== CFD, Complement factor D in Sus scrofa [P51779] ==

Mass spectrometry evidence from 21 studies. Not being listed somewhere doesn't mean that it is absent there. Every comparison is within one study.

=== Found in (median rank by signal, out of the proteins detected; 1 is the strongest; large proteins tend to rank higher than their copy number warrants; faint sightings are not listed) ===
- stomach fundus  rank 210 of 2400 (1 study)
- blood plasma  rank 160 of 1000 (1 study)
- cerebrospinal fluid  rank 150 of 740 (1 study)
- stomach pylorus  rank 380 of 3000 (1 study)
- ileum  rank 520 of 3300 (1 study)
- proximal colon  rank 660 of 3500 (1 study)
- blood serum  rank 210 of 320 (1 study)
- duodenum  rank 860 of 3500 (1 study)
- distal colon  rank 910 of 3200 (1 study)
- cecum  rank 980 of 3500 (1 study)
- granulosa cells  rank 1000 of 3100 (1 study)
- vocal fold  rank 740 of 1600 (1 study)
- airway leukocytes  rank 970 of 2400 (1 study)
- lung  rank 1400 of 4600 (1 study)
- lung  rank 1400 of 4200 (2 studies, 1200 to 1600)
- sperm  rank 910 of 1800 (1 study)
- sperm  rank 920 of 1700 (1 study)
- jejunum  rank 1300 of 3500 (1 study)
- skeletal muscle  rank 1500 of 3000 (1 study)
- right atrium  rank 2500 of 5200 (1 study)
- pancreatic ductal organoids  rank 3300 of 8300 (1 study)
- kidney  rank 2100 of 3300 (1 study)
- endometrium  rank 2700 of 5100 (1 study)
- right ventricle  rank 2800 of 5000 (1 study)
- lung lower lobe  rank 2200 of 3200 (1 study)
- left ventricle  rank 2800 of 5000 (1 study)
- left atrium  rank 2900 of 5200 (1 study)
- longissimus dorsi muscle  rank 3300 of 5100 (1 study)

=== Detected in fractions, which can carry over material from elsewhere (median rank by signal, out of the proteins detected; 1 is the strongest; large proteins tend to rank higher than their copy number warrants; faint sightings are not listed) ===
- blood plasma, depleted of abundant proteins  rank 210 of 1100 (1 study)
- seminal plasma, extracellular vesicles  rank 370 of 1500 (2 studies, 240 to 500)

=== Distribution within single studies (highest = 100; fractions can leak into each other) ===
- distal colon 100, proximal colon 80, jejunum 57